Title: Proteins co-purifying with ALS-mutant P525L FUS-eGFP from human iPSC-derived neurons

The P525L mutation lies in the nuclear localization signal of the RNA-binding protein FUS and causes an aggressive, early-onset form of amyotrophic lateral sclerosis by shifting FUS into the cytoplasm. Neurons derived from human induced pluripotent stem cells carrying GFP-tagged P525L FUS were used for anti-GFP pull-downs. These were compared with pull-downs from an untagged line to find proteins bound to the mutant protein.

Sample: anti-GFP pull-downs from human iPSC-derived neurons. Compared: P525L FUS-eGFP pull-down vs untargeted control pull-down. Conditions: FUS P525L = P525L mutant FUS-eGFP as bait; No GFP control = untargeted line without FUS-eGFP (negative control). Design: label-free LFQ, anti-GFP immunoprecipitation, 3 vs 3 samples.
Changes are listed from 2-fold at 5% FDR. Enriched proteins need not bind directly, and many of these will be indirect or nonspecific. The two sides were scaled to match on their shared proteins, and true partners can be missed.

Of 684 proteins tested, 165 were enriched.

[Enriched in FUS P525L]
* FUS (RNA-binding protein FUS) [430×, q=2e-05]
* HNRNPUL1 (Heterogeneous nuclear ribonucleoprotein U-like protein 1) [330×, q=2e-05]
* RBM14 (RNA-binding protein 14) [310×, q=2e-05]
* HNRNPA3 (Heterogeneous nuclear ribonucleoprotein A3) [180×, q=6e-06]
* ELAVL3 (ELAV-like protein 3) [150×, q=7e-06]
* MATR3 (Matrin-3) [110×, q=7e-06]
* ELAVL1 (ELAV-like protein 1) [86×, q=2e-05]
* RBMX (RNA-binding motif protein, X chromosome) [73×, q=5e-06]
* IGF2BP2 (Insulin-like growth factor 2 mRNA-binding protein 2) [59×, q=0.0001]
* HNRNPDL (Heterogeneous nuclear ribonucleoprotein D-like) [56×, q=6e-06]
* IGF2BP3 (Insulin-like growth factor 2 mRNA-binding protein 3) [52×, q=1e-05]
* RALY (RNA-binding protein Raly) [48×, q=0.0002]
* SYNCRIP (Heterogeneous nuclear ribonucleoprotein Q) [48×, q=2e-05]
* HNRNPR (Heterogeneous nuclear ribonucleoprotein R) [43×, q=8e-06]
* ELAVL2 (ELAV-like protein 2) [36×, q=6e-06]
* HNRNPH1 (Heterogeneous nuclear ribonucleoprotein H) [35×, q=0.0006]
* STAU2 (Double-stranded RNA-binding protein Staufen homolog 2) [35×, q=0.0002]
* AGO1 (Protein argonaute-1) [35×, q=0.0004]
* PABPC4 (Polyadenylate-binding protein 4) [34×, q=6e-06]
* HNRNPC (Heterogeneous nuclear ribonucleoproteins C1/C2) [33×, q=7e-06]
* HNRNPL (Heterogeneous nuclear ribonucleoprotein L) [31×, q=0.0001]
* HNRNPA2B1 (Heterogeneous nuclear ribonucleoproteins A2/B1) [30×, q=8e-06]
* LARP1 (La-related protein 1) [30×, q=0.0001]
* IGF2BP1 (Insulin-like growth factor 2 mRNA-binding protein 1) [26×, q=1e-05]
* SFPQ (Splicing factor, proline- and glutamine-rich) [25×, q=5e-05]
* PABPC1/PABPC3 (Polyadenylate-binding protein 1) [24×, q=6e-06]
* UPF1 (Regulator of nonsense transcripts 1) [24×, q=4e-05]
* DDX5 (Probable ATP-dependent RNA helicase DDX5) [24×, q=6e-05]
* HNRNPA0 (Heterogeneous nuclear ribonucleoprotein A0) [22×, q=2e-05]
* DHX9 (ATP-dependent RNA helicase A) [20×, q=2e-05]
* HNRNPA1/HNRNPA1L2 (Heterogeneous nuclear ribonucleoprotein A1) [20×, q=2e-05]
* MSI1 (RNA-binding protein Musashi homolog 1) [18×, q=0.0003]
* YBX1 (Y-box-binding protein 1) [18×, q=5e-05]
* NONO (Non-POU domain-containing octamer-binding protein) [17×, q=0.0008]
* PTBP1 (Polypyrimidine tract-binding protein 1) [17×, q=0.0002]
* KHDRBS1 (KH domain-containing, RNA-binding, signal transduction-associated protein 1) [15×, q=0.0002]
* G3BP2 (Ras GTPase-activating protein-binding protein 2) [14×, q=1e-05]
* SNRPD1 (Small nuclear ribonucleoprotein Sm D1) [13×, q=0.0002]
* SNRPB/SNRPN (Small nuclear ribonucleoprotein-associated proteins B and B') [13×, q=2e-05]
* HNRNPU (Heterogeneous nuclear ribonucleoprotein U) [12×, q=0.0001]
* PABPN1 (Polyadenylate-binding protein 2) [12×, q=0.0004]
* LSM14A (Protein LSM14 homolog A) [10×, q=0.0004]
* TARDBP (TAR DNA-binding protein 43) [10×, q=0.0005]
* ILF3 (Interleukin enhancer-binding factor 3) [9.9×, q=2e-05]
* ZNF22 (Zinc finger protein 22) [9.7×, q=0.0008]
* DDX6 (Probable ATP-dependent RNA helicase DDX6) [9.4×, q=0.0001]
* ILF2 (Interleukin enhancer-binding factor 2) [9.3×, q=0.0002]
* ERH (Enhancer of rudimentary homolog) [9.2×, q=0.007]
* CAPRIN1 (Caprin-1) [9×, q=0.0001]
* SNRPD3 (Small nuclear ribonucleoprotein Sm D3) [8×, q=0.001]
* RPS3A (Small ribosomal subunit protein eS1) [7.5×, q=0.0001]
* HNRNPD (Heterogeneous nuclear ribonucleoprotein D0) [7.5×, q=3e-05]
* PRRC2A (Protein PRRC2A) [7.2×, q=0.002]
* HNRNPAB (Heterogeneous nuclear ribonucleoprotein A/B) [7.1×, q=0.001]
* G3BP1 (Ras GTPase-activating protein-binding protein 1) [7.1×, q=0.0008]
* STAU1 (Double-stranded RNA-binding protein Staufen homolog 1) [6.9×, q=0.0007]
* SNRPD2 (Small nuclear ribonucleoprotein Sm D2) [6.7×, q=0.0003]
* CIRBP (Cold-inducible RNA-binding protein) [6.6×, q=0.0002]
* SRSF1 (Serine/arginine-rich splicing factor 1) [6.6×, q=0.001]
* ATXN2L (Ataxin-2-like protein) [6.4×, q=0.0008]
* CAT (Catalase) [6.3×, q=0.02]
* HNRNPM (Heterogeneous nuclear ribonucleoprotein M) [6.2×, q=0.0002]
* RPS3 (Small ribosomal subunit protein uS3) [6×, q=0.0005]
* SRSF3 (Serine/arginine-rich splicing factor 3) [5.9×, q=0.0005]
* RPS14 (Small ribosomal subunit protein uS11) [5.7×, q=0.0006]
* ALYREF (THO complex subunit 4) [5.7×, q=0.0003]
* RPS17 (Small ribosomal subunit protein eS17) [5.6×, q=0.0002]
* RPS5 (Small ribosomal subunit protein uS7) [5.4×, q=0.001]
* RPS11 (Small ribosomal subunit protein uS17) [5.4×, q=0.002]
* RPS16 (Small ribosomal subunit protein uS9) [5.4×, q=0.0004]
* RPS18 (Small ribosomal subunit protein uS13) [5.3×, q=0.002]
* RPS19 (Small ribosomal subunit protein eS19) [5.3×, q=0.0008]
* HP1BP3 (Heterochromatin protein 1-binding protein 3) [5.3×, q=0.003]
* MYEF2 (Myelin expression factor 2) [5×, q=0.006]
* RPS10 (Small ribosomal subunit protein eS10) [4.9×, q=0.001]
* RPS2 (Small ribosomal subunit protein uS5) [4.9×, q=0.0005]
* RPS12 (Small ribosomal subunit protein eS12) [4.9×, q=0.0007]
* RPS13 (Small ribosomal subunit protein uS15) [4.8×, q=0.0009]
* RPS29 (Small ribosomal subunit protein uS14) [4.7×, q=0.002]
* YTHDF2 (YTH domain-containing family protein 2) [4.5×, q=0.003]
* RPS20 (Small ribosomal subunit protein uS10) [4.4×, q=0.0008]
* RPS15A (Small ribosomal subunit protein uS8) [4.3×, q=0.005]
* HNRNPK (Heterogeneous nuclear ribonucleoprotein K) [4×, q=0.0004]
* RTCB (RNA-splicing ligase RtcB homolog) [4×, q=0.002]
* RPS4X (Small ribosomal subunit protein eS4, X isoform) [4×, q=0.001]
* PRKRA (Interferon-inducible double-stranded RNA-dependent protein kinase activator A) [3.8×, q=0.006]
* RPS9 (Small ribosomal subunit protein uS4) [3.7×, q=0.002]
* DDX1 (ATP-dependent RNA helicase DDX1) [3.6×, q=0.001]
* RPS25 (Small ribosomal subunit protein eS25) [3.6×, q=0.004]
* RTRAF (RNA transcription, translation and transport factor protein) [3.6×, q=0.002]
* H1-10 (Histone H1.10) [3.5×, q=0.009]
* RPS4Y1 (Small ribosomal subunit protein eS4, Y isoform 1) [3.5×, q=0.01]
* EIF4G1 (Eukaryotic translation initiation factor 4 gamma 1) [3.4×, q=0.03]
* RPS6 (Small ribosomal subunit protein eS6) [3.4×, q=0.002]
* TFAM (Transcription factor A, mitochondrial) [3.3×, q=0.009]
* POLDIP3 (Polymerase delta-interacting protein 3) [3.3×, q=0.01]
* RPL31 (Large ribosomal subunit protein eL31) [3.2×, q=0.01]
* RPS28 (Small ribosomal subunit protein eS28) [3.2×, q=0.005]
* RPS7 (Small ribosomal subunit protein eS7) [3.2×, q=0.001]
* RPL26 (Large ribosomal subunit protein uL24) [3.1×, q=0.002]
* RPL36A (Large ribosomal subunit protein eL42) [3.1×, q=0.02]
* NOVA1 (RNA-binding protein Nova-1) [3.1×, q=0.002]
* PCBP2 (Poly(rC)-binding protein 2) [2.9×, q=0.007]
* ANXA2/ANXA2P2 (Annexin A2) [2.9×, q=0.02]
* CCAR2 (Cell cycle and apoptosis regulator protein 2) [2.9×, q=0.002]
* RPS23 (Small ribosomal subunit protein uS12) [2.9×, q=0.007]
* RPL23A (Large ribosomal subunit protein uL23) [2.9×, q=0.007]
* RPL35 (Large ribosomal subunit protein uL29) [2.8×, q=0.01]
* DDX39B/DDX39A (Spliceosome RNA helicase DDX39B) [2.7×, q=0.009]
* RPL19 (Large ribosomal subunit protein eL19) [2.7×, q=0.01]
* RPL27A (Large ribosomal subunit protein uL15) [2.7×, q=0.01]
* RPL22 (Large ribosomal subunit protein eL22) [2.5×, q=0.01]
* RPL36AL (Ribosomal protein eL42-like) [2.4×, q=0.02]
* PRMT1 (Protein arginine N-methyltransferase 1) [2.4×, q=0.02]
* RPL10 (Large ribosomal subunit protein uL16) [2.4×, q=0.04]
* EFTUD2 (116 kDa U5 small nuclear ribonucleoprotein component) [2.3×, q=0.02]
* MCRIP1 (Mapk-regulated corepressor-interacting protein 1) [2.2×, q=0.04]
* RPS8 (Small ribosomal subunit protein eS8) [2.1×, q=0.008]
* SRSF2/SRSF8 (Serine/arginine-rich splicing factor 2) [2.1×, q=0.03]
* SRP14 (Signal recognition particle 14 kDa protein) [2.1×, q=0.02]
* SRP9 (Signal recognition particle 9 kDa protein) [2×, q=0.03]

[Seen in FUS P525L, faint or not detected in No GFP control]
* SNRNP70 (U1 small nuclear ribonucleoprotein 70 kDa) [3/3 replicates]
* STRBP (Spermatid perinuclear RNA-binding protein) [3/3 replicates]
* FAM120A (Constitutive coactivator of PPAR-gamma-like protein 1) [3/3 replicates]
* FUBP3 (Far upstream element-binding protein 3) [3/3 replicates]
* SNRPC (U1 small nuclear ribonucleoprotein C) [3/3 replicates]
* SRSF7 (Serine/arginine-rich splicing factor 7) [3/3 replicates]
* SUGP2 (SURP and G-patch domain-containing protein 2) [3/3 replicates]
* AGO2 (Protein argonaute-2) [3/3 replicates]
* CHTOP (Chromatin target of PRMT1 protein) [3/3 replicates]
* SOX2 (Transcription factor SOX-2) [3/3 replicates]
* TNRC6C (Trinucleotide repeat-containing gene 6C protein) [3/3 replicates]
* PURA (Transcriptional activator protein Pur-alpha) [3/3 replicates]
* MEX3A (RNA-binding protein MEX3A) [3/3 replicates]
* THRAP3 (Thyroid hormone receptor-associated protein 3) [3/3 replicates]
* RBM3 (RNA-binding protein 3) [3/3 replicates]
* GSDMA (Gasdermin-A) [3/3 replicates]
* NCBP1 (Nuclear cap-binding protein subunit 1) [3/3 replicates]
* MAGOH/MAGOHB (Protein mago nashi homolog) [3/3 replicates]
* BCLAF1 (Bcl-2-associated transcription factor 1) [3/3 replicates]
* TRA2B (Transformer-2 protein homolog beta) [3/3 replicates]
* SMN1 (Survival motor neuron protein) [3/3 replicates]
* PURB (Transcriptional regulator protein Pur-beta) [3/3 replicates]
* LARP4B (La-related protein 4B) [3/3 replicates]
* FAM120C (Constitutive coactivator of PPAR-gamma-like protein 2) [3/3 replicates]
* ZNF787 (Zinc finger protein 787) [3/3 replicates]
* GAR1 (H/ACA ribonucleoprotein complex subunit 1) [3/3 replicates]
* LSM12 (Protein LSM12) [3/3 replicates]
* CELF2 (CUGBP Elav-like family member 2) [3/3 replicates]
* RNASE7 (Ribonuclease 7) [3/3 replicates]
* TDRD3 (Tudor domain-containing protein 3) [3/3 replicates]
* AGO3 (Protein argonaute-3) [3/3 replicates]
* ZNF346 (Zinc finger protein 346) [3/3 replicates]
* SRSF9 (Serine/arginine-rich splicing factor 9) [3/3 replicates]
* TNRC6B (Trinucleotide repeat-containing gene 6B protein) [3/3 replicates]
* ADAR (Double-stranded RNA-specific adenosine deaminase) [3/3 replicates]
* AKAP8 (A-kinase anchor protein 8) [3/3 replicates]
* FBL (rRNA 2'-O-methyltransferase fibrillarin) [3/3 replicates]
* NTN1 (Netrin-1) [3/3 replicates]
* SRSF10 (Serine/arginine-rich splicing factor 10) [3/3 replicates]
* S100A8 (Protein S100-A8) [3/3 replicates]
* CENPV (Centromere protein V) [3/3 replicates]
* GEMIN2 (Gem-associated protein 2) [3/3 replicates]
* ZNF326 (DBIRD complex subunit ZNF326) [3/3 replicates]
* ZNF219 (Zinc finger protein 219) [3/3 replicates]

The co-purifying proteins are overwhelmingly RNA-binding proteins, including hnRNPs, ELAVL1-3, IGF2BP1-3, MATR3, RBM14, and the stress granule proteins G3BP1 and LSM14A. Several ALS-linked partners such as hnRNPA2B1 remain enriched with the mutant bait. Many partners may be bridged by RNA rather than binding FUS directly.